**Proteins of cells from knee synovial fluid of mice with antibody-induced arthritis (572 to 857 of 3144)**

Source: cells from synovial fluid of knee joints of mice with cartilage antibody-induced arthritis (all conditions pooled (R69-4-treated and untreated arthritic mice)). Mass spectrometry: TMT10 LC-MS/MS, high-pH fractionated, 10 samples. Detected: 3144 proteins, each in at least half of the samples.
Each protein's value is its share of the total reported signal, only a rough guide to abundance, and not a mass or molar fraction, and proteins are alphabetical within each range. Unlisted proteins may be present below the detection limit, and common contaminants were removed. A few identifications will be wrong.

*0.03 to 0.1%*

| symbol | accession | protein name |
| --- | --- | --- |
| Actr1a | P61164 | Alpha-centractin |
| Adam8 | Q05910 | Disintegrin and metalloproteinase domain-containing protein 8 |
| Adgre5 | Q9Z0M6 | Adhesion G protein-coupled receptor E5 |
| Adh5 | P28474 | Alcohol dehydrogenase class-3 |
| Ahsa1 | Q8BK64 | Activator of 90 kDa heat shock protein ATPase homolog 1 |
| Ampd3 | O08739 | AMP deaminase 3 |
| Ap2m1 | P84091 | AP-2 complex subunit mu |
| Apbb1ip | Q8R5A3 | Amyloid beta A4 precursor protein-binding family B member 1-interacting protein |
| Apeh | Q8R146 | Acylamino-acid-releasing enzyme |
| Apmap | Q9D7N9 | Adipocyte plasma membrane-associated protein |
| Arhgap1 | Q5FWK3 | Rho GTPase-activating protein 1 |
| Arhgap9 | Q8QZW8 | Rho GTPase activating protein 9 |
| Arhgef6 | Q8K4I3 | Rho guanine nucleotide exchange factor 6 |
| Arl8a | Q8VEH3 | ADP-ribosylation factor-like protein 8A |
| Atp5pd | Q9DCX2 | ATP synthase peripheral stalk subunit d, mitochondrial |
| Atp6v0c | P63082 | V-type proton ATPase 16 kDa proteolipid subunit c |
| Atp6v0d1 | P51863 | V-type proton ATPase subunit d 1 |
| Atp6v1h | Q8BVE3 | V-type proton ATPase subunit H |
| Blvrb | Q923D2 | Flavin reductase (NADPH) |
| Bpifa2 | P07743 | BPI fold-containing family A member 2 |
| Bzw1 | Q9CQC6 | eIF5-mimic protein 2 |
| C8b | Q8BH35 | Complement component C8 beta chain |
| Capza2 | P47754 | F-actin-capping protein subunit alpha-2 |
| Casp3 | P70677 | Caspase-3 |
| Cd47 | Q61735 | Leukocyte surface antigen CD47 |
| Cd63 | P41731 | CD63 antigen |
| Cfhr4 | E9Q8B5 | Complement factor H-related 4 |
| Cfp | P11680 | Properdin |
| Coro1b | Q9WUM3 | Coronin-1B |
| Cox4i1 | P19783 | Cytochrome c oxidase subunit 4 isoform 1, mitochondrial |
| Cpne1 | Q8C166 | Copine-1 |
| Cpne2 | P59108 | Copine-2 |
| Crispld2 | Q8BZQ2 | Cysteine-rich secretory protein LCCL domain-containing 2 |
| Cycs | P62897 | Cytochrome c, somatic |
| Dctn1 | O08788 | Dynactin subunit 1 |
| Dctn2 | Q99KJ8 | Dynactin subunit 2 |
| Dek | Q7TNV0 | Protein DEK |
| Dnajc13 | G3X922 | DnaJ heat shock protein family (Hsp40) member C13 |
| Dnajc8 | Q6NZB0 | DnaJ homolog subfamily C member 8 |
| Eef1b | O70251 | Elongation factor 1-beta |
| Eef1d | P57776 | Elongation factor 1-delta |
| Efhd2 | Q9D8Y0 | EF-hand domain-containing protein D2 |
| Eftud2 | O08810 | 116 kDa U5 small nuclear ribonucleoprotein component |
| Eif2s1 | Q6ZWX6 | Eukaryotic translation initiation factor 2 subunit 1 |
| Eif2s2 | Q99L45 | Eukaryotic translation initiation factor 2 subunit 2 |
| Eif3b | Q8JZQ9 | Eukaryotic translation initiation factor 3 subunit B |
| Eif3c | Q8R1B4 | Eukaryotic translation initiation factor 3 subunit C |
| Eif4a3 | Q91VC3 | Eukaryotic initiation factor 4A-III |
| Elob | P62869 | Elongin-B |
| Eml2 | Q7TNG5 | Echinoderm microtubule-associated protein-like 2 |
| env | P10404 | MLV-related proviral Env polyprotein |
| Epx | P49290 | Eosinophil peroxidase |
| Ero1a | Q8R180 | ERO1-like protein alpha |
| F10 | O88947 | Coagulation factor X |
| Fabp4 | P04117 | Fatty acid-binding protein, adipocyte |
| Fasn | P19096 | Fatty acid synthase |
| Fdps | Q920E5 | Farnesyl pyrophosphate synthase |
| Fh | P97807 | Fumarate hydratase, mitochondrial |
| Gart | Q64737 | Trifunctional purine biosynthetic protein adenosine-3 |
| Gbe1 | Q9D6Y9 | 1,4-alpha-glucan-branching enzyme |
| Glipr2 | Q9CYL5 | Golgi-associated plant pathogenesis-related protein 1 |
| Glo1 | Q9CPU0 | Lactoylglutathione lyase |
| Glrx | Q9QUH0 | Glutaredoxin-1 |
| Gm2a | Q60648 | Ganglioside GM2 activator |
| Got1 | P05201 | Aspartate aminotransferase, cytoplasmic |
| Gpd1l | Q3ULJ0 | Glycerol-3-phosphate dehydrogenase 1-like protein |
| Grn | P28798 | Progranulin |
| Gsdmd | Q9D8T2 | Gasdermin-D |
| Gusb | P12265 | Beta-glucuronidase |
| Gyg1 | Q9R062 | Glycogenin-1 |
| Gys1 | Q9Z1E4 | Glycogen [starch] synthase, muscle |
| H1-4 | P43274 | Histone H1.4 |
| H2-D1 | Q3KQJ3 | H2-D1 protein |
| Hadha | Q8BMS1 | Trifunctional enzyme subunit alpha, mitochondrial |
| Hk2 | O08528 | Hexokinase-2 |
| Hnrnpa1 | P49312 | Heterogeneous nuclear ribonucleoprotein A1 |
| Hpcal1/Hpca | P62748 | Hippocalcin-like protein 1 |
| Hspe1 | Q64433 | 10 kDa heat shock protein, mitochondrial |
| Il1rap | Q61730 | Interleukin-1 receptor accessory protein |
| Impa1 | O55023 | Inositol monophosphatase 1 |
| Ipo5 | Q8BKC5 | Importin-5 |
| Kctd12 | Q6WVG3 | BTB/POZ domain-containing protein KCTD12 |
| Lamp2 | P17047 | Lysosome-associated membrane glycoprotein 2 |
| Mapkapk2 | P49138 | MAP kinase-activated protein kinase 2 |
| Mboat7 | Q8CHK3 | Membrane-bound acylglycerophosphatidylinositol O-acyltransferase MBOAT7 |
| Mical1 | Q8VDP3 | [F-actin]-monooxygenase MICAL1 |
| Mlec | Q6ZQI3 | Malectin |
| Msra | Q9D6Y7 | Mitochondrial peptide methionine sulfoxide reductase |
| Mta2 | Q9R190 | Metastasis-associated protein MTA2 |
| Mtpn | P62774 | Myotrophin |
| Mvp | Q9EQK5 | Major vault protein |
| Myo18a | Q9JMH9 | Unconventional myosin-XVIIIa |
| Myo9b | Q9QY06 | Unconventional myosin-IXb |
| Nono | Q99K48 | Non-POU domain-containing octamer-binding protein |
| Nqo2 | Q9JI75 | Ribosyldihydronicotinamide dehydrogenase [quinone] |
| Nt5c3a | Q9D020 | Cytosolic 5'-nucleotidase 3A |
| Nudc | O35685 | Nuclear migration protein nudC |
| Olfm4 | Q3UZZ4 | Olfactomedin-4 |
| Parvg | Q9ERD8 | Gamma-parvin |
| Pcna | P17918 | Proliferating cell nuclear antigen |
| Pdcd10 | Q8VE70 | Programmed cell death protein 10 |
| Pdia6 | Q922R8 | Protein disulfide-isomerase A6 |
| Pds5a | Q6A026 | Sister chromatid cohesion protein PDS5 homolog A |
| Pfkfb4 | Q6DTY7 | 6-phosphofructo-2-kinase/fructose-2,6-bisphosphatase 4 |
| Pfkp | Q9WUA3 | ATP-dependent 6-phosphofructokinase, platelet type |
| Pgm2 | Q7TSV4 | Phosphopentomutase |
| Phb2 | O35129 | Prohibitin-2 |
| Plek | Q9JHK5 | Pleckstrin |
| Plin2 | P43883 | Perilipin-2 |
| Plin3 | Q9DBG5 | Perilipin-3 |
| Ppa1 | Q9D819 | Inorganic pyrophosphatase |
| Ppib | P24369 | Peptidyl-prolyl cis-trans isomerase B |
| Ppp3ca | P63328 | Protein phosphatase 3 catalytic subunit alpha |
| Prkcb | P68404 | Protein kinase C beta type |
| Prpf19 | Q99KP6 | Pre-mRNA-processing factor 19 |
| Psmc1 | P62192 | 26S proteasome regulatory subunit 4 |
| Psmc4 | P54775 | 26S proteasome regulatory subunit 6B |
| Ptbp1 | P17225 | Polypyrimidine tract-binding protein 1 |
| Ptbp3 | Q8BHD7 | Polypyrimidine tract-binding protein 3 |
| Ptpa | P58389 | Serine/threonine-protein phosphatase 2A activator |
| Pycard | Q9EPB4 | Apoptosis-associated speck-like protein containing a CARD |
| Qars1 | Q8BML9 | Glutamine--tRNA ligase |
| Rab3d | P35276 | Ras-related protein Rab-3D |
| Raly | Q64012 | RNA-binding protein Raly |
| Rars1 | Q9D0I9 | Arginine--tRNA ligase, cytoplasmic |
| Rbbp4 | Q60972 | Histone-binding protein RBBP4 |
| Rdx | P26043 | Radixin |
| Rnf213 | E9Q555 | E3 ubiquitin-protein ligase RNF213 |
| Rpl13 | P47963 | Large ribosomal subunit protein eL13 |
| Rpl18a | P62717 | Large ribosomal subunit protein eL20 |
| Rpl28 | P41105 | Large ribosomal subunit protein eL28 |
| Rpl5 | P47962 | Large ribosomal subunit protein uL18 |
| Rpn2 | Q9DBG6 | Dolichyl-diphosphooligosaccharide--protein glycosyltransferase subunit 2 |
| Rps10 | P63325 | Small ribosomal subunit protein eS10 |
| Rps11 | P62281 | Small ribosomal subunit protein uS17 |
| Rps15a | P62245 | Small ribosomal subunit protein uS8 |
| Rps16 | P14131 | Small ribosomal subunit protein uS9 |
| Rps18 | P62270 | Small ribosomal subunit protein uS13 |
| Rps6 | P62754 | Small ribosomal subunit protein eS6 |
| Rps7 | P62082 | Small ribosomal subunit protein eS7 |
| Ruvbl2 | Q9WTM5 | RuvB-like 2 |
| S100a13 | P97352 | Protein S100-A13 |
| Sars1 | P26638 | Serine--tRNA ligase, cytoplasmic |
| Selenbp1/Selenbp2 | P17563 | Methanethiol oxidase |
| Serpina10 | Q8R121 | Protein Z-dependent protease inhibitor |
| Serpina3m | Q03734 | Serine protease inhibitor A3M |
| Slc25a11 | Q9CR62 | Mitochondrial 2-oxoglutarate/malate carrier protein |
| Slfn1 | Q9Z0I7 | Schlafen family member 1 |
| Smarca5 | Q91ZW3 | SWI/SNF-related matrix-associated actin-dependent regulator of chromatin subfamily A member 5 |
| Snrpa | Q62189 | U1 small nuclear ribonucleoprotein A |
| Srsf1 | Q6PDM2 | Serine/arginine-rich splicing factor 1 |
| Srsf3 | P84104 | Serine/arginine-rich splicing factor 3 |
| Srsf4 | Q8VE97 | Serine/arginine-rich splicing factor 4 |
| Stat5b/Stat5a | P42232 | Signal transducer and activator of transcription 5B |
| Stk26 | Q99JT2 | Serine/threonine-protein kinase 26 |
| Stom | P54116 | Stomatin |
| Stxbp2 | Q64324 | Syntaxin-binding protein 2 |
| Sub1 | P11031 | Activated RNA polymerase II transcriptional coactivator p15 |
| Tcn2 | O88968 | Transcobalamin-2 |
| Tmem43 | Q9DBS1 | Transmembrane protein 43 |
| Tnpo1 | Q8BFY9 | Transportin-1 |
| Top2b | Q64511 | DNA topoisomerase 2-beta |
| Tor1aip1 | Q921T2 | Torsin-1A-interacting protein 1 |
| Tpt1 | P63028 | Translationally-controlled tumor protein |
| Trim28 | Q62318 | Transcription intermediary factor 1-beta |
| Tubb4b | P68372 | Tubulin beta-4B chain |
| Txnrd1 | Q9JMH6 | Thioredoxin reductase 1, cytoplasmic |
| U2af2 | P26369 | Splicing factor U2AF 65 kDa subunit |
| Uap1l1 | Q3TW96 | UDP-N-acetylhexosamine pyrophosphorylase-like protein 1 |
| Ube2n | P61089 | Ubiquitin-conjugating enzyme E2 N |
| Uqcrc1 | Q9CZ13 | Cytochrome b-c1 complex subunit 1, mitochondrial |
| Uqcrc2 | Q9DB77 | Cytochrome b-c1 complex subunit 2, mitochondrial |
| Usp14 | Q9JMA1 | Ubiquitin carboxyl-terminal hydrolase 14 |
| Usp9x | P70398 | Ubiquitin carboxyl-terminal hydrolase 9X |
| Vrk1 | Q80X41 | Serine/threonine-protein kinase VRK1 |

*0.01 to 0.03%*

| symbol | accession | protein name |
| --- | --- | --- |
| Abr | Q5SSL4 | Active breakpoint cluster region-related protein |
| Acaa2 | Q8BWT1 | 3-ketoacyl-CoA thiolase, mitochondrial |
| Acadl | P51174 | Long-chain specific acyl-CoA dehydrogenase, mitochondrial |
| Acin1 | Q9JIX8 | Apoptotic chromatin condensation inducer in the nucleus |
| Add1 | Q9QYC0 | Alpha-adducin |
| Ampd2 | Q9DBT5 | AMP deaminase 2 |
| Ap1b1 | O35643 | AP-1 complex subunit beta-1 |
| Ap1m1 | P35585 | AP-1 complex subunit mu-1 |
| Arhgap4 | B1AUX5 | Rho GTPase activating protein 4 |
| Ca3 | P16015 | Carbonic anhydrase 3 |
| Cad | B2RQC6 | Multifunctional protein CAD |
| Celf2 | Q9Z0H4 | CUGBP Elav-like family member 2 |
| Ckm | P07310 | Creatine kinase M-type |
| Clip1 | Q922J3 | CAP-Gly domain-containing linker protein 1 |
| Clta | O08585 | Clathrin light chain A |
| COX2 | Q7JD03 | Cytochrome c oxidase subunit 2 |
| Cox6b1 | P56391 | Cytochrome c oxidase subunit 6B1 |
| Csta2 | Q9D8D6 | 2010005H15Rik protein |
| Ctsz | Q9WUU7 | Cathepsin Z |
| Dock11 | A2AF47 | Dedicator of cytokinesis protein 11 |
| Eif4b | Q8BGD9 | Eukaryotic translation initiation factor 4B |
| Eif4g1 | Q6NZJ6 | Eukaryotic translation initiation factor 4 gamma 1 |
| Eif5 | P59325 | Eukaryotic translation initiation factor 5 |
| Entpd1 | P55772 | Ectonucleoside triphosphate diphosphohydrolase 1 |
| Erap1 | Q9EQH2 | Endoplasmic reticulum aminopeptidase 1 |
| Etf1 | Q8BWY3 | Eukaryotic peptide chain release factor subunit 1 |
| F13b | Q07968 | Coagulation factor XIII B chain |
| Fabp5 | Q05816 | Fatty acid-binding protein 5 |
| Fen1 | P39749 | Flap endonuclease 1 |
| Fes | P16879 | Tyrosine-protein kinase Fes/Fps |
| Fetub | Q9QXC1 | Fetuin-B |
| Galns | Q571E4 | N-acetylgalactosamine-6-sulfatase |
| Gdi1 | P50396 | Rab GDP dissociation inhibitor alpha |
| Gpld1 | O70362 | Phosphatidylinositol-glycan-specific phospholipase D |
| Gpx3 | P46412 | Glutathione peroxidase 3 |
| H2az2/H2az1 | Q3THW5 | Histone H2A.V |
| Hcfc1 | Q61191 | Host cell factor 1 |
| Hint1 | P70349 | Adenosine 5'-monophosphoramidase HINT1 |
| Hmgn5 | Q9JL35 | High mobility group nucleosome-binding domain-containing protein 5 |
| Iars1 | Q8BU30 | Isoleucine--tRNA ligase, cytoplasmic |
| Ighg3 | P03987 | Ig gamma-3 chain C region |
| Il36g | Q8R460 | Interleukin-36 gamma |
| Kars1 | Q99MN1 | Lysine--tRNA ligase |
| Lamp1 | P11438 | Lysosome-associated membrane glycoprotein 1 |
| Lrrc59 | Q922Q8 | Leucine-rich repeat-containing protein 59 |
| Man2a1 | P27046 | Alpha-mannosidase 2 |
| Matr3 | Q8K310 | Matrin-3 |
| Mbl2 | P41317 | Mannose-binding protein C |
| Me2 | Q99KE1 | NAD-dependent malic enzyme, mitochondrial |
| Mgam | A0A571BF69 | Sucrase-isomaltase, intestinal |
| Mif | P34884 | Macrophage migration inhibitory factor |
| Nap1l1 | P28656 | Nucleosome assembly protein 1-like 1 |
| Napa | Q9DB05 | Alpha-soluble NSF attachment protein |
| Nars1 | Q8BP47 | Asparagine--tRNA ligase, cytoplasmic |
| Nrdc | Q8BHG1 | Nardilysin |
| Ola1 | Q9CZ30 | Obg-like ATPase 1 |
| Paics | Q9DCL9 | Bifunctional phosphoribosylaminoimidazole carboxylase/phosphoribosylaminoimidazole succinocarboxamide synthetase |
| Palm | Q9Z0P4 | Paralemmin-1 |
| Pcbp2 | Q61990 | Poly(rC)-binding protein 2 |
| Pgls | Q9CQ60 | 6-phosphogluconolactonase |
| Pgp | Q8CHP8 | Glycerol-3-phosphate phosphatase |
| Picalm | Q7M6Y3 | Phosphatidylinositol-binding clathrin assembly protein |
| Pon1 | P52430 | Serum paraoxonase/arylesterase 1 |
| Ppp1r7 | Q3UM45 | Protein phosphatase 1 regulatory subunit 7 |
| Prps1 | Q9D7G0 | Ribose-phosphate pyrophosphokinase 1 |
| Psma2 | P49722 | Proteasome subunit alpha type-2 |
| Psmb4 | P99026 | Proteasome subunit beta type-4 |
| Psmb8 | P28063 | Proteasome subunit beta type-8 |
| Psmc6 | P62334 | 26S proteasome regulatory subunit 10B |
| Psmd12 | Q9D8W5 | 26S proteasome non-ATPase regulatory subunit 12 |
| Psmd3 | P14685 | 26S proteasome non-ATPase regulatory subunit 3 |
| Pstpip1 | P97814 | Proline-serine-threonine phosphatase-interacting protein 1 |
| Ptk2b | Q9QVP9 | Protein-tyrosine kinase 2-beta |
| Rab27a | Q9ERI2 | Ras-related protein Rab-27A |
| Rab32 | Q9CZE3 | Ras-related protein Rab-32 |
| Rad23b | P54728 | UV excision repair protein RAD23 homolog B |
| Rbm3 | O89086 | RNA-binding protein 3 |
| Rigi | Q6Q899 | Antiviral innate immune response receptor RIG-I |
| Rp2 | Q9EPK2 | Protein XRP2 |
| Rpl12 | P35979 | Large ribosomal subunit protein uL11 |
| Rpl17 | Q9CPR4 | Large ribosomal subunit protein uL22 |
| Rpl8 | P62918 | Large ribosomal subunit protein uL2 |
| Rpl9 | P51410 | Large ribosomal subunit protein uL6 |
| Ruvbl1 | P60122 | RuvB-like 1 |
| S100a4 | P07091 | Protein S100-A4 |
| Saa4 | P31532 | Serum amyloid A-4 protein |
| Sae1 | Q9R1T2 | SUMO-activating enzyme subunit 1 |
| Sema4a | Q62178 | Semaphorin-4A |
| Septin7 | O55131 | Septin-7 |
| Serpind1 | P49182 | Heparin cofactor 2 |
| Serping1 | P97290 | Plasma protease C1 inhibitor |
| Sf3a1 | Q8K4Z5 | Splicing factor 3A subunit 1 |
| Sf3b2 | Q3UJB0 | Splicing factor 3B subunit 2 |
| Sgpl1 | Q8R0X7 | Sphingosine-1-phosphate lyase 1 |
| Sh3kbp1 | Q8R550 | SH3 domain-containing kinase-binding protein 1 |
| Shmt1 | P50431 | Serine hydroxymethyltransferase, cytosolic |
| Sirpa | P97797 | Tyrosine-protein phosphatase non-receptor type substrate 1 |
| Slc27a4 | Q91VE0 | Long-chain fatty acid transport protein 4 |
| Slc2a3 | P32037 | Solute carrier family 2, facilitated glucose transporter member 3 |
| Smc2 | Q8CG48 | Structural maintenance of chromosomes protein 2 |
| Snrpd2 | P62317 | Small nuclear ribonucleoprotein Sm D2 |
| Snx2 | Q9CWK8 | Sorting nexin-2 |
| Sod1 | P08228 | Superoxide dismutase [Cu-Zn] |
| Stat3 | P42227 | Signal transducer and activator of transcription 3 |
| Tars1 | Q9D0R2 | Threonine--tRNA ligase 1, cytoplasmic |
| Tgfbi | P82198 | Transforming growth factor-beta-induced protein ig-h3 |
| Tmed9 | Q99KF1 | Transmembrane emp24 domain-containing protein 9 |
| Tuba4a | P68368 | Tubulin alpha-4A chain |
| Vdac3 | Q60931 | Non-selective voltage-gated ion channel VDAC3 |
| Vps4b | P46467 | Vacuolar protein sorting-associated protein 4B |
| Vwa5a | Q99KC8 | von Willebrand factor A domain-containing protein 5A |